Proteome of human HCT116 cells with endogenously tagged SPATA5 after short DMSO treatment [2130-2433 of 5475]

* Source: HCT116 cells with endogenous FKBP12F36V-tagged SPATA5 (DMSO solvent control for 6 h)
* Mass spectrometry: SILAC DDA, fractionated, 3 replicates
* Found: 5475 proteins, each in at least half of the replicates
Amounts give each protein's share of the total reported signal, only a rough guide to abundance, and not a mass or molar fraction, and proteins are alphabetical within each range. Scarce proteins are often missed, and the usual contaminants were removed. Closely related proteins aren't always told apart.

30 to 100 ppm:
* A0A1W2PRB8, Cofactor required for Sp1 transcriptional activation subunit 6
* ABHD17A, Alpha/beta hydrolase domain-containing protein 17A [Q96GS6]
* ABLIM1, Actin-binding LIM protein 1 [O14639]
* ADA, Adenosine deaminase [P00813]
* ADAM10, Disintegrin and metalloproteinase domain-containing protein 10 [O14672]
* AFDN, Afadin [P55196]
* AGO2, Protein argonaute-2 [Q9UKV8]
* AGPAT5, 1-acyl-sn-glycerol-3-phosphate acyltransferase epsilon [Q9NUQ2]
* AIP, AH receptor-interacting protein [O00170]
* ALDH4A1, Delta-1-pyrroline-5-carboxylate dehydrogenase, mitochondrial [P30038]
* AMPD2, AMP deaminase 2 [Q01433]
* AP1M2, AP-1 complex subunit mu-2 [Q9Y6Q5]
* ARF6, ADP-ribosylation factor 6 [P62330]
* ARGLU1, Arginine and glutamate-rich protein 1 [Q9NWB6]
* ARHGAP17, Rho GTPase-activating protein 17 [Q68EM7]
* ARHGEF2, Rho guanine nucleotide exchange factor 2 [Q92974]
* ARIH1, E3 ubiquitin-protein ligase ARIH1 [Q9Y4X5]
* ARL3, ADP-ribosylation factor-like protein 3 [P36405]
* ARL6IP5, PRA1 family protein 3 [O75915]
* ARPC1B, Actin-related protein 2/3 complex subunit 1B [O15143]
* ARPP19, cAMP-regulated phosphoprotein 19 [P56211]
* ASH1L, Histone-lysine N-methyltransferase ASH1L [Q9NR48]
* ATP13A1, Endoplasmic reticulum transmembrane helix translocase [Q9HD20]
* AUP1, Lipid droplet-regulating VLDL assembly factor AUP1 [Q9Y679]
* BCAT2, Branched-chain-amino-acid aminotransferase, mitochondrial [O15382]
* BRAT1, Integrator complex assembly factor BRAT1 [Q6PJG6]
* BTF3L4, Transcription factor BTF3 homolog 4 [Q96K17]
* BUD23, 18S rRNA (guanine-N(7))-methyltransferase [O43709]
* CAMK2D, Calcium/calmodulin-dependent protein kinase type II subunit delta [Q13557]
* CASK, Peripheral plasma membrane protein CASK [O14936]
* CAVIN3, Caveolae-associated protein 3 [Q969G5]
* CBFB, Core-binding factor subunit beta [Q13951]
* CC2D1A, Coiled-coil and C2 domain-containing protein 1A [Q6P1N0]
* CCDC12, Coiled-coil domain-containing protein 12 [Q8WUD4]
* CCNT1, Cyclin-T1 [O60563]
* CD151, CD151 antigen [P48509]
* CD33, Myeloid cell surface antigen CD33 [P20138]
* CDC42BPB, Serine/threonine-protein kinase MRCK beta [Q9Y5S2]
* CDK2, Cyclin-dependent kinase 2 [P24941]
* CDK5, Cyclin-dependent kinase 5 [Q00535]
* CDKN1A, Cyclin-dependent kinase inhibitor 1 [P38936]
* CEP170, Centrosomal protein of 170 kDa [Q5SW79]
* CHMP1A, Charged multivesicular body protein 1A [F5H875]
* CHTF18, Chromosome transmission fidelity protein 18 homolog [Q8WVB6]
* CLIP1, CAP-Gly domain-containing linker protein 1 [P30622]
* CMSS1, Protein CMSS1 [Q9BQ75]
* COIL, Coilin [P38432]
* COPG2, Coatomer subunit gamma-2 [Q9UBF2]
* COPS7A, COP9 signalosome complex subunit 7a [Q9UBW8]
* COQ5, 2-methoxy-6-polyprenyl-1,4-benzoquinol methylase, mitochondrial [Q5HYK3]
* COX20, Cytochrome c oxidase assembly protein COX20, mitochondrial [Q5RI15]
* CPA4, Carboxypeptidase A4 [Q9UI42]
* CPS1, Carbamoyl-phosphate synthase [ammonia], mitochondrial [P31327]
* CPSF2, Cleavage and polyadenylation specificity factor subunit 2 [Q9P2I0]
* CRIP2, Cysteine-rich protein 2 [P52943]
* CSNK1A1, Casein kinase I isoform alpha [P48729]
* CTDP1, RNA polymerase II subunit A C-terminal domain phosphatase [Q9Y5B0]
* CTH, Cystathionine gamma-lyase [P32929]
* CUTC, Copper homeostasis protein cutC homolog [Q9NTM9]
* DBNL, Drebrin-like protein [Q9UJU6]
* DCAF7, DDB1- and CUL4-associated factor 7 [P61962]
* DCPS, m7GpppX diphosphatase [Q96C86]
* DDI2, Protein DDI1 homolog 2 [Q5TDH0]
* DDRGK1, DDRGK domain-containing protein 1 [Q96HY6]
* DDX28, Probable ATP-dependent RNA helicase DDX28 [Q9NUL7]
* DDX49, Probable ATP-dependent RNA helicase DDX49 [Q9Y6V7]
* DENR, Density-regulated protein [O43583]
* DHCR24, Delta(24)-sterol reductase [Q15392]
* DHX16, Pre-mRNA-splicing factor ATP-dependent RNA helicase DHX16 [O60231]
* DHX37, Probable ATP-dependent RNA helicase DHX37 [Q8IY37]
* DIMT1, Dimethyladenosine transferase [Q9UNQ2]
* DNAJA4, DnaJ homolog subfamily A member 4 [Q8WW22]
* DOCK5, Dedicator of cytokinesis protein 5 [Q9H7D0]
* DYNLRB1/DYNLRB2, Dynein light chain roadblock-type 1 [Q9NP97]
* EARS2, Nondiscriminating glutamyl-tRNA synthetase EARS2, mitochondrial [Q5JPH6]
* EBP, 3-beta-hydroxysteroid-Delta(8),Delta(7)-isomerase [Q15125]
* EHD2, EH domain-containing protein 2 [Q9NZN4]
* EIF4A2, Eukaryotic initiation factor 4A-II [Q14240]
* EIF4EBP1, Eukaryotic translation initiation factor 4E-binding protein 1 [Q13541]
* ELP3, Elongator complex protein 3 [Q9H9T3]
* EMC1, ER membrane protein complex subunit 1 [Q8N766]
* ENO3, Beta-enolase [P13929]
* EPS15, Epidermal growth factor receptor substrate 15 [P42566]
* ERAL1, GTPase Era, mitochondrial [O75616]
* ERC1, ELKS/Rab6-interacting/CAST family member 1 [Q8IUD2]
* ERGIC1, Endoplasmic reticulum-Golgi intermediate compartment protein 1 [Q969X5]
* FAM98A, Protein FAM98A [Q8NCA5]
* FBXO22, F-box only protein 22 [Q8NEZ5]
* FXN, Frataxin, mitochondrial [Q16595]
* GAK, Cyclin-G-associated kinase [O14976]
* GATAD2B, Transcriptional repressor p66-beta [Q8WXI9]
* GBE1, 1,4-alpha-glucan-branching enzyme [Q04446]
* GEMIN4, Gem-associated protein 4 [P57678]
* GIT1, ARF GTPase-activating protein GIT1 [Q9Y2X7]
* GLRX, Glutaredoxin-1 [P35754]
* GLUL, Glutamine synthetase [P15104]
* GMPPB, Mannose-1-phosphate guanylyltransferase catalytic subunit beta [Q9Y5P6]
* GOLGA2, Golgin subfamily A member 2 [Q08379]
* GOLGA4, Golgin subfamily A member 4 [Q13439]
* GOLT1B, Vesicle transport protein GOT1B [Q9Y3E0]
* GPD1L, Glycerol-3-phosphate dehydrogenase 1-like protein [Q8N335]
* GPKOW, G-patch domain and KOW motifs-containing protein [Q92917]
* GTF2E2, Transcription initiation factor IIE subunit beta [P29084]
* GYG1, Glycogenin-1 [P46976]
* HEBP1, Heme-binding protein 1 [Q9NRV9]
* HIGD2A, HIG1 domain family member 2A, mitochondrial [Q9BW72]
* HLA-B, HLA class I histocompatibility antigen, B alpha chain [P01889]
* HNRNPLL, Heterogeneous nuclear ribonucleoprotein L-like [Q8WVV9]
* HRAS, GTPase HRas [P01112]
* HS1BP3, HCLS1-binding protein 3 [Q53T59]
* HSF1, Heat shock factor protein 1 [Q00613]
* HSPA14, Heat shock 70 kDa protein 14 [Q0VDF9]
* IFITM3, Interferon-induced transmembrane protein 3 [Q01628]
* IGBP1, Immunoglobulin-binding protein 1 [P78318]
* ILK, Scaffold protein ILK [Q13418]
* IMPDH1, Inosine-5'-monophosphate dehydrogenase 1 [P20839]
* INTS1, Integrator complex subunit 1 [Q8N201]
* IRGQ, Immunity-related GTPase family Q protein [Q8WZA9]
* IVD, Isovaleryl-CoA dehydrogenase, mitochondrial [P26440]
* IWS1, Protein IWS1 homolog [Q96ST2]
* KAZN, Kazrin [Q674X7]
* KDM1A, Lysine-specific histone demethylase 1A [O60341]
* KIAA1671, Uncharacterized protein KIAA1671 [Q9BY89]
* KIF2A, Kinesin-like protein KIF2A [O00139]
* KYAT3, Kynurenine--oxoglutarate transaminase 3 [Q6YP21]
* L2HGDH, L-2-hydroxyglutarate dehydrogenase, mitochondrial [Q9H9P8]
* LAMTOR5, Ragulator complex protein LAMTOR5 [O43504]
* LARS2, Leucine--tRNA ligase, mitochondrial [Q15031]
* LCLAT1, Lysocardiolipin acyltransferase 1 [Q6UWP7]
* LEMD3, Inner nuclear membrane protein Man1 [Q9Y2U8]
* LEO1, RNA polymerase-associated protein LEO1 [Q8WVC0]
* LIG3, DNA ligase 3 [P49916]
* LPCAT1, Lysophosphatidylcholine acyltransferase 1 [Q8NF37]
* LRWD1, Leucine-rich repeat and WD repeat-containing protein 1 [Q9UFC0]
* LYRM7, Complex III assembly factor LYRM7 [Q5U5X0]
* MAD1L1, Mitotic spindle assembly checkpoint protein MAD1 [Q9Y6D9]
* MALT1, Mucosa-associated lymphoid tissue lymphoma translocation protein 1 [Q9UDY8]
* MAN2B1, Lysosomal alpha-mannosidase [O00754]
* MAP2K4, Dual specificity mitogen-activated protein kinase kinase 4 [P45985]
* MAPK14, Mitogen-activated protein kinase 14 [Q16539]
* MARK2, Serine/threonine-protein kinase MARK2 [Q7KZI7]
* MED23, Mediator of RNA polymerase II transcription subunit 23 [Q9ULK4]
* METTL13, eEF1A lysine and N-terminal methyltransferase [Q8N6R0]
* MFAP1, Microfibrillar-associated protein 1 [P55081]
* MFSD10, Major facilitator superfamily domain-containing protein 10 [Q14728]
* MOV10, Helicase MOV-10 [Q9HCE1]
* MRM3, rRNA methyltransferase 3, mitochondrial [Q9HC36]
* MRPL14, Large ribosomal subunit protein uL14m [Q6P1L8]
* MRPL18, Large ribosomal subunit protein uL18m [Q9H0U6]
* MRPL24, Large ribosomal subunit protein uL24m [Q96A35]
* MRPL27, Large ribosomal subunit protein bL27m [Q9P0M9]
* MRPL41, Large ribosomal subunit protein mL41 [Q8IXM3]
* MRPL57, Large ribosomal subunit protein mL63 [Q9BQC6]
* MRPL9, Large ribosomal subunit protein bL9m [Q9BYD2]
* MRPS12, Small ribosomal subunit protein uS12m [O15235]
* MRPS14, Small ribosomal subunit protein uS14m [O60783]
* MRPS16, Small ribosomal subunit protein bS16m [Q9Y3D3]
* MRPS17, Small ribosomal subunit protein uS17m [Q9Y2R5]
* MRPS18A, Large ribosomal subunit protein mL66 [Q9NVS2]
* MRPS24, Small ribosomal subunit protein uS3m [Q96EL2]
* MYO1D, Unconventional myosin-Id [O94832]
* NAPA, Alpha-soluble NSF attachment protein [P54920]
* NCOA5, Nuclear receptor coactivator 5 [Q9HCD5]
* NDUFAF2, NADH dehydrogenase [ubiquinone] 1 alpha subcomplex assembly factor 2 [Q8N183]
* NDUFB3, NADH dehydrogenase [ubiquinone] 1 beta subcomplex subunit 3 [O43676]
* NEK9, Serine/threonine-protein kinase Nek9 [Q8TD19]
* NELFE, Negative elongation factor E [P18615]
* NEMF, Ribosome quality control complex subunit NEMF [O60524]
* NFU1, NFU1 iron-sulfur cluster scaffold homolog, mitochondrial [Q9UMS0]
* NHERF2, Na(+)/H(+) exchange regulatory cofactor NHE-RF2 [Q15599]
* NHLRC2, NHL repeat-containing protein 2 [Q8NBF2]
* NIF3L1, NIF3-like protein 1 [Q9GZT8]
* NOL11, Nucleolar protein 11 [Q9H8H0]
* NOP9, Nucleolar protein 9 [Q86U38]
* NPC1, NPC intracellular cholesterol transporter 1 [O15118]
* NT5C2, Cytosolic purine 5'-nucleotidase [P49902]
* NT5DC1, 5'-nucleotidase domain-containing protein 1 [Q5TFE4]
* NUBP2, Cytosolic Fe-S cluster assembly factor NUBP2 [Q9Y5Y2]
* NUCKS1, Nuclear ubiquitous casein and cyclin-dependent kinase substrate 1 [Q9H1E3]
* NUDT19, Acyl-coenzyme A diphosphatase NUDT19 [A8MXV4]
* NUFIP2, FMR1-interacting protein NUFIP2 [Q7Z417]
* NUP188, Nucleoporin NUP188 [Q5SRE5]
* NUP43, Nucleoporin Nup43 [Q8NFH3]
* OTUD6B, Deubiquitinase OTUD6B [Q8N6M0]
* PACSIN3, Protein kinase C and casein kinase substrate in neurons protein 3 [Q9UKS6]
* PAPOLA, Poly(A) polymerase [G3XAH6]
* PARP4, Protein mono-ADP-ribosyltransferase PARP4 [Q9UKK3]
* PARVA, Alpha-parvin [Q9NVD7]
* PDCD2L, Programmed cell death protein 2-like [Q9BRP1]
* PDCD4, Programmed cell death protein 4 [Q53EL6]
* PDIA5, Protein disulfide-isomerase A5 [Q14554]
* PDLIM5, PDZ and LIM domain protein 5 [Q96HC4]
* PHC2, Polyhomeotic-like protein 2 [Q8IXK0]
* PHF5A, PHD finger-like domain-containing protein 5A [Q7RTV0]
* PHLDA2, Pleckstrin homology-like domain family A member 2 [Q53GA4]
* PIN1, Peptidyl-prolyl cis-trans isomerase NIMA-interacting 1 [Q13526]
* PIP4K2A, Phosphatidylinositol 5-phosphate 4-kinase type-2 alpha [P48426]
* PLAA, Phospholipase A-2-activating protein [Q9Y263]
* PM20D2, Xaa-Arg dipeptidase [Q8IYS1]
* PML, Protein PML [P29590]
* PODXL, Podocalyxin [O00592]
* POFUT1, GDP-fucose protein O-fucosyltransferase 1 [Q9H488]
* POLR1A, DNA-directed RNA polymerase I subunit RPA1 [O95602]
* POLR1E, DNA-directed RNA polymerase I subunit RPA49 [Q9GZS1]
* POLR3B, DNA-directed RNA polymerase III subunit RPC2 [Q9NW08]
* POLRMT, DNA-directed RNA polymerase, mitochondrial [O00411]
* PON2, Serum paraoxonase/arylesterase 2 [Q15165]
* PPCS, Phosphopantothenate--cysteine ligase [Q9HAB8]
* PPIG, Peptidyl-prolyl cis-trans isomerase G [Q13427]
* PPP1CC, Serine/threonine-protein phosphatase PP1-gamma catalytic subunit [P36873]
* PPP4R3A, Serine/threonine-protein phosphatase 4 regulatory subunit 3A [Q6IN85]
* PREB, Guanine nucleotide-exchange factor SEC12 [Q9HCU5]
* PRORP, Mitochondrial ribonuclease P catalytic subunit [O15091]
* PSMD9, 26S proteasome non-ATPase regulatory subunit 9 [O00233]
* PSME4, Proteasome activator complex subunit 4 [Q14997]
* PSMG1, Proteasome assembly chaperone 1 [O95456]
* PTER, N-acetyltaurine hydrolase [Q96BW5]
* PTP4A1, Protein tyrosine phosphatase type IVA 1 [Q93096]
* PTRHD1, Putative peptidyl-tRNA hydrolase PTRHD1 [Q6GMV3]
* RAB3B, Ras-related protein Rab-3B [P20337]
* RAB3GAP1, Rab3 GTPase-activating protein catalytic subunit [Q15042]
* RAB3GAP2, Rab3 GTPase-activating protein non-catalytic subunit [Q9H2M9]
* RAB5A, Ras-related protein Rab-5A [P20339]
* RAC2, Ras-related C3 botulinum toxin substrate 2 [P15153]
* RCN2, Reticulocalbin-2 [Q14257]
* REXO4, RNA exonuclease 4 [Q9GZR2]
* RMDN3, Regulator of microtubule dynamics protein 3 [Q96TC7]
* RPAP3, RNA polymerase II-associated protein 3 [Q9H6T3]
* RPP30, Ribonuclease P protein subunit p30 [P78346]
* RPRD2, Regulation of nuclear pre-mRNA domain-containing protein 2 [Q5VT52]
* S100A10, Protein S100-A10 [P60903]
* SCAF4, SR-related and CTD-associated factor 4 [O95104]
* SCAF8, SR-related and CTD-associated factor 8 [Q9UPN6]
* SCAMP1, Secretory carrier-associated membrane protein 1 [O15126]
* SCAMP3, Secretory carrier-associated membrane protein 3 [O14828]
* SCD, Stearoyl-CoA desaturase [O00767]
* SCPEP1, Retinoid-inducible serine carboxypeptidase [Q9HB40]
* SEC24A, Protein transport protein Sec24A [O95486]
* SEC24C, Protein transport protein Sec24C [P53992]
* SEC61G, Protein transport protein Sec61 subunit gamma [P60059]
* SEPTIN10, Septin-10 [Q9P0V9]
* SETD7, Histone-lysine N-methyltransferase SETD7 [Q8WTS6]
* SH3BGRL, Adapter SH3BGRL [O75368]
* SH3BP1, SH3 domain-binding protein 1 [Q9Y3L3]
* SH3GL1, Endophilin-A2 [Q99961]
* SH3GLB1, Endophilin-B1 [Q9Y371]
* SHMT1, Serine hydroxymethyltransferase, cytosolic [P34896]
* SLC4A2, Anion exchange protein 2 [P04920]
* SLX9, Ribosome biogenesis protein SLX9 homolog [Q9NSI2]
* SMAP, Small acidic protein [O00193]
* SMC4, Structural maintenance of chromosomes protein 4 [Q9NTJ3]
* SNX12, Sorting nexin-12 [Q9UMY4]
* SQOR, Sulfide:quinone oxidoreductase, mitochondrial [Q9Y6N5]
* SQSTM1, Sequestosome-1 [Q13501]
* SRBD1, S1 RNA-binding domain-containing protein 1 [Q8N5C6]
* SRI, Sorcin [P30626]
* SRPK1, SRSF protein kinase 1 [Q96SB4]
* SSU72, RNA polymerase II subunit A C-terminal domain phosphatase SSU72 [Q9NP77]
* ST14, Suppressor of tumorigenicity 14 protein [Q9Y5Y6]
* STIM1, Stromal interaction molecule 1 [Q13586]
* STK3, Serine/threonine-protein kinase 3 [Q13188]
* STRN, Striatin [O43815]
* STT3B, Dolichyl-diphosphooligosaccharide--protein glycosyltransferase subunit STT3B [Q8TCJ2]
* SUGP2, SURP and G-patch domain-containing protein 2 [Q8IX01]
* SULT1A1/SULT1A2, Sulfotransferase 1A1 [P50225]
* SUMF2, Inactive C-alpha-formylglycine-generating enzyme 2 [Q8NBJ7]
* SYNGR2, Synaptogyrin-2 [O43760]
* SYNJ2BP, Synaptojanin-2-binding protein [P57105]
* TFB2M, Dimethyladenosine transferase 2, mitochondrial [Q9H5Q4]
* THUMPD3, tRNA (guanine(6)-N(2))-methyltransferase THUMP3 [Q9BV44]
* TIMM9, Mitochondrial import inner membrane translocase subunit Tim9 [Q9Y5J7]
* TIPRL, TIP41-like protein [O75663]
* TM9SF1, Transmembrane 9 superfamily member 1 [O15321]
* TM9SF3, Transmembrane 9 superfamily member 3 [Q9HD45]
* TMEM256, Transmembrane protein 256 [Q8N2U0]
* TMEM33, Transmembrane protein 33 [P57088]
* TOMM20, Mitochondrial import receptor subunit TOM20 homolog [Q15388]
* TOPBP1, DNA topoisomerase 2-binding protein 1 [Q92547]
* TPD52L1, Tumor protein D53 [Q16890]
* TPP2, Tripeptidyl-peptidase 2 [P29144]
* TRAPPC3, Trafficking protein particle complex subunit 3 [O43617]
* TRIR, Telomerase RNA component interacting RNase [Q9BQ61]
* TRMT112, Multifunctional methyltransferase subunit TRM112-like protein [Q9UI30]
* TRMT5, tRNA (guanine(37)-N(1))-methyltransferase [Q32P41]
* TRNT1, CCA tRNA nucleotidyltransferase 1, mitochondrial [Q96Q11]
* TTC19, Tetratricopeptide repeat protein 19, mitochondrial [Q6DKK2]
* UBE2D3/UBE2D2, Ubiquitin-conjugating enzyme E2 D3 [P61077]
* UBE2H, Ubiquitin-conjugating enzyme E2 H [P62256]
* UBE3A, Ubiquitin-protein ligase E3A [Q05086]
* UBFD1, Ubiquitin domain-containing protein UBFD1 [O14562]
* UBLCP1, Ubiquitin-like domain-containing CTD phosphatase 1 [Q8WVY7]
* UBR5, E3 ubiquitin-protein ligase UBR5 [O95071]
* UQCC2, Ubiquinol-cytochrome c reductase complex assembly factor 2 [Q9BRT2]
* USP11, Ubiquitin carboxyl-terminal hydrolase 11 [P51784]
* USP9X, Ubiquitin carboxyl-terminal hydrolase 9X [Q93008]
* UTP3, Something about silencing protein 10 [Q9NQZ2]
* WASHC2C, WASH complex subunit 2C [Q9Y4E1]
* YKT6, Synaptobrevin homolog YKT6 [O15498]
* YRDC, Threonylcarbamoyl-AMP synthase [Q86U90]
* YTHDF3, YTH domain-containing family protein 3 [Q7Z739]
* ZC3HAV1, Zinc finger CCCH-type antiviral protein 1 [Q7Z2W4]
* ZNG1A, Zinc-regulated GTPase metalloprotein activator 1A [Q9BRT8]
* ZPR1, Zinc finger protein ZPR1 [O75312]
* ZRANB2, Zinc finger Ran-binding domain-containing protein 2 [O95218]